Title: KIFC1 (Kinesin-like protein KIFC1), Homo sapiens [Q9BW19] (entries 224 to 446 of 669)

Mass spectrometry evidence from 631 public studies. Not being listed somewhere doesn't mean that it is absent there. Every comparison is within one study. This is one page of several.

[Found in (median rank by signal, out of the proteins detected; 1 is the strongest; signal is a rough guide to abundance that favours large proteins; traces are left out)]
  renal proximal tubular epithelial cells; no. 2900 of 7500 (1 study)
  Calu-3 cells; no. 2900 of 7400 (2 studies, 2100 to 3700)
  BLM cells; no. 2900 of 7700 (1 study)
  KG-1a cells; no. 2600 of 6000 (1 study)
  MV4-11 cells; no. 2700 of 6300 (6 studies, 2200 to 3400)
  EGI-1 cells; no. 2600 of 5800 (1 study)
  MCF-7 cells; no. 2700 of 6600 (17 studies, middle half 2400 to 3700)
  SK-MEL-147 cells; no. 3000 of 8000 (1 study)
  cervical squamous cell carcinoma cells; no. 2700 of 6300 (1 study)
  ovarian tumor; no. 2900 of 7300 (3 studies, 1900 to 4100)
  iPS cells; no. 2200 of 4300 (3 studies, 2000 to 2400)
  HFFF-TERT fibroblasts (Homo sapiens with Human betaherpesvirus 5); no. 2800 of 7000 (2 studies, 2600 to 3100)
  Panc-1 cells; no. 2700 of 6200 (6 studies, 310 to 3600)
  T cells; no. 2400 of 4800 (4 studies, 1500 to 3200)
  HEK293T cells; no. 2700 of 6300 (30 studies, middle half 2500 to 3400)
  T2 cells; no. 2400 of 4700 (1 study)
  MRC-5 cells; no. 2000 of 3500 (1 study)
  trophectoderm-like cells; no. 3200 of 8600 (1 study)
  neural progenitor cells; no. 3000 of 7300 (3 studies, 2600 to 3600)
  A375 cells; no. 2800 of 6500 (6 studies, 240 to 4600)
  293T cells (Homo sapiens with Severe acute respiratory syndrome coronavirus 2); no. 3100 of 7600 (1 study)
  293T cells; no. 3100 of 7600 (1 study)
  bladder cancer cell lines; no. 2500 of 4900 (1 study)
  iPSC-derived cardiac cells; no. 2900 of 6800 (1 study)
  NCI-H1975 cells; no. 3200 of 7900 (1 study)
  H441 cells; no. 3100 of 7700 (2 studies, 3100 to 3200)
  ECRF24 cells; no. 2100 of 3300 (1 study)
  HFFF-TERT fibroblasts; no. 3000 of 6900 (2 studies, 2800 to 3200)
  THP-1 macrophages; no. 2300 of 4000 (2 studies, 1400 to 3200)
  testis; no. 2700 of 5700 (1 study)
  jejunal enteroids; no. 3000 of 6700 (1 study)
  OV81.2 cells; no. 3100 of 7200 (1 study)
  SK-OV-3 cells; no. 2400 of 4400 (2 studies, 1600 to 3200)
  OPM-2 cells; no. 3300 of 8100 (1 study)
  LS1034 cells; no. 3200 of 7900 (1 study)
  SK-MEL-239 cells; no. 2500 of 4700 (1 study)
  22Rv1 cells; no. 2600 of 5100 (5 studies, 1000 to 3300)
  iPSC-derived cardiomyocytes; no. 3400 of 8600 (2 studies, 3100 to 3800)
  C-28/I2 cells; no. 2300 of 3800 (1 study)
  SW480 cells; no. 3200 of 7400 (6 studies, 340 to 3900)
  HCCLM3 cells; no. 2900 of 5800 (1 study)
  Ewing sarcoma xenograft tumors (Homo sapiens with Mus musculus); no. 2800 of 5600 (1 study)
  CD4+ CAR-T cells; no. 2700 of 5100 (1 study)
  PC-3 cells; no. 3200 of 7200 (6 studies, 1900 to 5200)
  trophoblast stem cells; no. 2500 of 4400 (1 study)
  GP2d cells; no. 3000 of 6200 (1 study)
  Caco-2 cells (Homo sapiens with Severe acute respiratory syndrome coronavirus 2); no. 2700 of 5100 (4 studies, 2100 to 3300)
  prostate tumor orthograft (Homo sapiens with Mus musculus); no. 2100 of 3100 (1 study)
  LM3 cells; no. 2800 of 5300 (1 study)
  JeKo-1 cells; no. 2900 of 5500 (1 study)
  ME-1 cells; no. 3000 of 5800 (1 study)
  tumor pericytes; no. 2900 of 5600 (1 study)
  bone marrow mesenchymal stem cells; no. 3300 of 7100 (1 study)
  HFFF-TERT fibroblasts (Homo sapiens with human cytomegalovirus); no. 3400 of 7300 (1 study)
  BJ-5ta cells; no. 3200 of 6400 (1 study)
  Huh7 cells; no. 3400 of 7400 (9 studies, middle half 2300 to 3500)
  HepG2 cells; no. 3400 of 7400 (14 studies, middle half 3200 to 4000)
  A-498 cells; no. 2300 of 3300 (1 study)
  NBL-S cells; no. 2500 of 3900 (1 study)
  enteroids; no. 3200 of 6300 (1 study)
  ACHN cells; no. 2400 of 3400 (1 study)
  placenta barrier model; no. 3400 of 7200 (1 study)
  Huh7 cells (Homo sapiens with MERS coronavirus); no. 3400 of 6900 (1 study)
  QBI-293 cells; no. 3400 of 7000 (1 study)
  CuFi-5 cells; no. 2500 of 3700 (1 study)
  T47D cells; no. 3000 of 5300 (4 studies, 880 to 3600)
  breast tumor; no. 2600 of 4100 (1 study)
  jejunal enterocytes; no. 3200 of 6200 (1 study)
  HFF-1 cells (Homo sapiens with Human betaherpesvirus 5); no. 2900 of 5100 (1 study)
  Flp-In 293 cells; no. 3600 of 7700 (1 study)
  HEK293A cells; no. 2700 of 4400 (1 study)
  MEG-01 cells; no. 3500 of 7300 (2 studies, 3300 to 3700)
  colorectal tumor; no. 3000 of 5100 (2 studies, 2600 to 3400)
  hESC-derived organoids; no. 3500 of 7200 (1 study)
  A549 cells (Homo sapiens with Simian adenovirus Y25 with Severe acute respiratory syndrome coronavirus 2); no. 3400 of 6400 (1 study)
  Huh7 cells (Homo sapiens with SARS coronavirus); no. 3400 of 6500 (1 study)
  cultured breast cell line; no. 3500 of 6900 (1 study)
  osteoblasts; no. 3600 of 7100 (1 study)
  keratinocytes; no. 2800 of 4300 (1 study)
  H1299 cells; no. 3700 of 7500 (2 studies, 3000 to 4400)
  U-87 MG cells; no. 3800 of 7900 (2 studies, 3300 to 4300)
  A549 cells; no. 3600 of 7100 (12 studies, middle half 2700 to 4200)
  PEO1 cells; no. 3400 of 6300 (1 study)
  MelJuSo cells; no. 3000 of 5000 (2 studies, 1800 to 4300)
  LNCaP AI cells; no. 3500 of 6700 (1 study)
  VCaP cells; no. 3400 of 6300 (2 studies, 2600 to 4200)
  foreskin fibroblasts; no. 3700 of 7200 (1 study)
  SK-N-SH cells (Homo sapiens with Severe acute respiratory syndrome coronavirus 2); no. 2900 of 4600 (1 study)
  hTERT RPE-1 cells; no. 3800 of 7800 (2 studies, 3300 to 4400)
  SK-MEL-2 cells; no. 3500 of 6600 (1 study)
  AsPC-1 cells; no. 3600 of 6700 (1 study)
  KM12 cells; no. 3200 of 5500 (2 studies, 2900 to 3600)
  induced neurons; no. 3900 of 8100 (2 studies, 3600 to 4300)
  patient-derived tumoroids; no. 3600 of 6600 (1 study)
  OV231 cells; no. 3700 of 7200 (1 study)
  A431 cells; no. 3900 of 8000 (2 studies, 3500 to 4400)
  BE(2)-C cells; no. 3800 of 7400 (1 study)
  BeWo b30 cells; no. 2800 of 4000 (1 study)
  HSMM-C3 cells; no. 2900 of 4100 (1 study)
  pancreatic cancer cells; no. 3800 of 7000 (2 studies)
  iPSC-derived neuronal cells; no. 4000 of 7600 (1 study)
  colon cancer cells; no. 3600 of 6100 (1 study)
  colorectal cancer organoids; no. 3700 of 6200 (1 study)
  pluripotent stem cells; no. 3500 of 5600 (1 study)
  HEK293 Flp-In cells; no. 4400 of 8400 (1 study)
  A2780 cells; no. 4100 of 7600 (2 studies, 4000 to 4300)
  OVSAHO cells; no. 3400 of 5000 (1 study)
  cancer-associated fibroblasts; no. 3900 of 6400 (1 study)
  UM-UC-3 cells; no. 3500 of 5200 (1 study)
  pelvis bone marrow; no. 3600 of 5500 (1 study)
  blastocyst; no. 3700 of 5800 (1 study)
  GSC456 glioblastoma stem cells; no. 4200 of 7000 (1 study)
  fibroblasts (Homo sapiens with human cytomegalovirus); no. 4100 of 6600 (1 study)
  IMR-90 cells; no. 4400 of 7500 (1 study)
  LPS141 cells; no. 4100 of 6600 (1 study)
  SW1463 cells; no. 4700 of 8600 (1 study)
  MDA-MB-231-LM2 cells; no. 3800 of 5600 (1 study)
  medulloblastoma; no. 4500 of 7700 (2 studies, 3400 to 5500)
  MCF10A cells; no. 4700 of 8400 (2 studies, 4400 to 5000)
  HaCaT cells (Homo sapiens with Human alphaherpesvirus 1); no. 3900 of 5800 (1 study)
  VL-17A cells; no. 4100 of 6100 (1 study)
  colon organoids; no. 4500 of 7500 (1 study)
  iPSC-derived myoblasts; no. 4000 of 5700 (1 study)
  mesenchymal stem cells; no. 4500 of 7500 (1 study)
  iPSC-derived midbrain progenitor cells; no. 4300 of 6700 (1 study)
  cholangiocytes; no. 4600 of 7500 (1 study)
  breast; no. 4100 of 5900 (1 study)
  A549 cells (Homo sapiens with Influenza A virus); no. 5000 of 8800 (2 studies, 4100 to 5900)
  liver sinusoidal endothelial cells; no. 4500 of 6800 (1 study)
  lentoid bodies; no. 5100 of 8700 (1 study)
  cerebral organoids; no. 4700 of 7200 (2 studies, 4300 to 5100)
  CD34+ hematopoietic stem/progenitor cells; no. 4700 of 7000 (1 study)
  PSN1 cells; no. 5300 of 8900 (1 study)
  LNCaP cells; no. 4600 of 6700 (3 studies, 3300 to 6000)
  iPSC-derived neural cells; no. 5200 of 8300 (1 study)
  leukemic stem/progenitor cells; no. 5100 of 7800 (1 study)
  lung; no. 5700 of 9800 (2 studies, 5200 to 6100)
  medulloblastoma tumor; no. 5600 of 8300 (1 study)
  mammary xenograft tumor (Homo sapiens with Mus musculus); no. 5600 of 8100 (1 study)
  head and neck squamous cell carcinoma tumor; no. 6100 of 9200 (1 study)
  iPSC-derived macrophages; no. 6100 of 9100 (1 study)
  kidney tubular epithelial cells; no. 6400 of 9200 (1 study)

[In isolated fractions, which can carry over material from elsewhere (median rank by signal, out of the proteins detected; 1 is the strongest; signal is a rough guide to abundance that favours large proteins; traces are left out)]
  REH cells, nucleus; no. 240 of 1400 (1 study)
  fibroblasts, nucleus (Homo sapiens with Murine respirovirus); no. 620 of 6600 (1 study)
  fibroblasts, nucleus; no. 660 of 6600 (1 study)
  HAP1 cells, nucleus; no. 420 of 2400 (1 study)
  Jurkat cells, extracellular vesicles; no. 690 of 4600 (1 study)
  BEAS-2B cells, nucleus; no. 630 of 3600 (1 study)
  Huh7 cells, nucleus; no. 770 of 4200 (1 study)
  KBM-7 cells, chromatin; no. 830 of 3200 (1 study)
  HEK293 cells, chromatin; no. 1000 of 4500 (1 study)
  K562 cells, NP-40-soluble fraction; no. 1200 of 5400 (1 study)
  MDA-MB-231 cells, nucleus; no. 1100 of 4600 (1 study)
  HCT116 cells, nucleus; no. 1200 of 4700 (1 study)
  glioblastoma cells, mitochondria-associated membranes; no. 2000 of 7500 (1 study)

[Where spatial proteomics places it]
  nucleus; U2OS cells, NCI-H1568 cells, NCI-H1975 cells, NCI-H2009 cells, NCI-H727 cells
  nucleosol; HCC827 cells, MCF7 cells, NCI-H322 cells

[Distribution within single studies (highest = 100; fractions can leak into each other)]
  bone cancer cell lines 100, haematopoietic and lymphoid cancer cell lines 79, ovary cancer cell lines 73, liver cancer cell lines 71, down to pleura cancer cell lines 26
  HCC1954 cells 100, BT-549 cells 87, HCC1187 cells 86, HCC70 cells 79, down to SK-BR-3 cells 48
  embryoid bodies 100, induced pluripotent stem cells 79, foreskin fibroblasts 29
  KOPN-8 cells cell surface 100, BEL-1 cells cell surface 78, SEM cells cell surface 52, BV-173 cells cell surface 47, down to EBV B lymphoblastoid cells cell surface 17
  THP-1 cells 100, ML-2 cells 73, RS4;11 cells 72, KG-1 cells 71, down to ME-1 cells 20
  SH-4 cells 100, RPMI-7951 cells 99, SK-MEL-1 cells 89, SK-MEL-3 cells 47, down to A375 cells 20
  COR-L24 cells 100, SU.86.86 cells 96, KYSE-270 cells 91, TT cells 40
  induced pluripotent stem cells 100, HUVEC 5
  Jurkat cells 100, CAL-33 cells 59, SK-N-AS cells 56, HEK293T cells 45
  Hep3B cells 100, HLF cells 81, PH5CH hepatocytes 78, HLE cells 74, down to SNU-182 cells 9
  K562 cells 100, NCI-H2030 cells 79, LPS141 cells 73, BLM cells 61, down to A431 cells 27
  PANC-1 cells 100, SW1990 cells 70, Panc 10.05 cells 61, HPAC cells 53, down to AsPC-1 cells 18
  Hep3B cells 100, PH5CH-LTm cells 84, PH5CM-LTb1 cells 82, HLF cells 81, down to SNU-182 cells 9
  GIN8 cells 100, GIN31 cells 64, GIN28 cells 34
  PANC-1 cells 100, PANC-1 and stellate cell co-culture 84
  fractions of neural stem cells: nucleus 100, whole 44, cytosol 43
  K562 cells 100, NOMO-1 cells 54, MOLM-16 cells 38
  fractions of HEK293T cells: whole 100, microsomes 42, SEC61b-positive ER membrane vesicles 32
  fractions of MDA-MB-231 cells: large extracellular vesicles 100, small extracellular vesicles 40, blebbisomes 21, motile vesicles 19

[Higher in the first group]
  dBET6-resistant vs parental, in human A1847 ovarian cancer cells: 2x (n=4)
  thalidomide-degrader-resistant vs parental, in human A1847 ovarian cancer cells: 2.2x (n=4)
  TGS1 knockdown vs control shRNA, in human acute myeloid leukaemia cells: 1.6x (n=3)
  EBV infection (4 days) vs uninfected, in primary B cells isolated from human peripheral blood and cultured: 10x (n=3)
  EBV infection (7 days) vs uninfected, in primary B cells isolated from human peripheral blood and cultured: 9.1x (n=3)
  EBV infection (14 days) vs uninfected, in primary B cells isolated from human peripheral blood and cultured: 7.6x (n=3)
  EBV infection (28 days) vs uninfected, in primary B cells isolated from human peripheral blood and cultured: 7.2x (n=3)
  BT-549 triple-negative breast cancer cells vs non-tumorigenic MCF-10A cells, in human BT-549 breast cancer cells vs human MCF-10A breast epithelial cells: 1.9x (n=9)
  17-AAG vs DMSO, in wild-type cells, in human cultured cell line: 5.8x (n=3)
  17-AAG vs DMSO, in CHIP knockout cells, in human cultured cell line: 7.4x (n=3)
  covalent PIN1 inhibitor CL41 vs DMSO, in cultured human cells: 1.6x (n=2)
  cysteine vs untreated, in human cultured cells: 1.9x (n=3)
  polychromatophilic stage vs late basophilic stage, in FACS-sorted erythroid cells from in vitro differentiation of human CD34+ hematopoietic stem and progenitor cells: 2.3x (n=4)
  Sendai virus (6 h) vs uninfected, in human fibroblast cells: 1.4x (n=2)
  Sendai virus (8 h) vs uninfected, in human fibroblast cells: 1.5x (n=2)
  dTAG ligand treatment vs untreated, in human HCT116 cells with dTAG-tagged Symplekin: 1.7x (n=4)
  heat shock vs control, in crude chromatin fraction of human HEK293 cells: 2.4x (n=3)
  heat shock followed by recovery vs control, in crude chromatin fraction of human HEK293 cells: 2.1x (n=3)
  MRPS31 knockout vs wild type, in human HEK293 cells: 2.6x (n=4)
  dTAG13 vs DMSO, in human HEK293 cells with dTAG knock-in of PPP2CA: 1.6x (n=3)
  COX6B1 knockout vs wild type, in human HEK293 cells: 2.4x (n=3)
  ATP5F1B knockout vs wild type, in human HEK293 cells: 1.7x (n=3)
  MLN4924 (2 µM, 24 h) vs DMSO, in human HEK293T cells: 1.9x (n=3)
  chronic heat stress 39 °C for 1 day vs 37 °C, wild type, in human HEK293T cells: 1.9x (n=3)
  chronic heat stress 39 °C for 1 day vs 37 °C, Hsp90α knockout, in human HEK293T cells: 1.8x (n=3)
  chronic heat stress 39 °C for 4 days vs 37 °C, Hsp90α knockout, in human HEK293T cells: 1.9x (n=3)
  chronic heat stress 39 °C for 4 days vs 37 °C, Hsp90β knockout, in human HEK293T cells: 1.6x (n=3)
  MG132 vs DMSO in complete medium, in human HEK293T cells: 2.3x (n=4)
  MLN4924 vs DMSO in complete medium, in human HEK293T cells: 2.7x (n=4)
  PNPLA3-I148M vs wild-type PNPLA3, in human Hep3B hepatoma cells with endogenous PNPLA3 (HiBiT-tagged): 1.3x (n=8)
  PNPLA3-I148M vs wild-type PNPLA3, both treated with oleic acid for 16 h, in human Hep3B hepatoma cells with endogenous PNPLA3 (HiBiT-tagged): 1.3x (n=8)
  HCMV infection (48 h) vs mock, in wild-type cells, in human HFF-1 foreskin fibroblasts: 8.3x (n=4)
  HCMV infection (72 h) vs mock, in ZAP knockout cells, in human HFF-1 foreskin fibroblasts: quantified only in KO HCMV 72h (n=4)
  venetoclax-azacitidine resistant subline vs parental, in human HL-60 acute myeloid leukemia cells: 1.6x (n=4)
  NCGC-6782 (1 µM, 24 h) vs DMSO, in human HT-1080 cells: 1.9x (n=4)
  6 h (S phase) vs 0 h after release from palbociclib arrest, in human hTERT-RPE-1 cells synchronised with palbociclib: 2.2x (n=2)
  10 h (G2) vs 0 h after release from palbociclib arrest, in human hTERT-RPE-1 cells synchronised with palbociclib: 3.8x (n=2)
  15 h (M/early G1) vs 0 h after release from palbociclib arrest, in human hTERT-RPE-1 cells synchronised with palbociclib: 4.2x (n=2)
  day 7 vs day 0 of differentiation, in human imBMEP-A immortalized bone marrow erythroid progenitor cells: 1.6x (n=8)
  8 uM Bortezomib (4 h) vs untreated, senescent cells, in human IMR90 lung fibroblasts: 1.5x (n=4)
  FAM134A/B/C, TEX264 and CCPG1 quintuple knockout vs wild type, in day-12 induced neurons derived from human H9 embryonic stem cells: 1.6x (n=3)
  CCPG1 loss added to FAM134A/B/C and TEX264 quadruple knockout (quintuple vs quadruple knockout), in day-12 induced neurons derived from human H9 embryonic stem cells: 1.3x (n=3)
  ATG12 knockout vs wild type, in day-12 induced neurons derived from human H9 embryonic stem cells: 1.6x (n=3)
  iPSC 201B7 vs parental dermal fibroblasts, in human induced pluripotent stem cells 201B7 vs human dermal fibroblasts HDF1388 in culture: 8x (n=3)
  ML792 (400 nM, 48 h) vs DMSO vehicle, in human ChiPS4 induced pluripotent stem cells: 1.9x (n=4)
  JC polyomavirus infection (day 14) vs mock infection, in small extracellular vesicles from the supernatant of human iPSC-derived astrocytes: quantified only in JCPyV D14 (n=4)
  JC polyomavirus infection (day 21) vs mock infection, in small extracellular vesicles from the supernatant of human iPSC-derived astrocytes: quantified only in JCPyV D21 (n=4)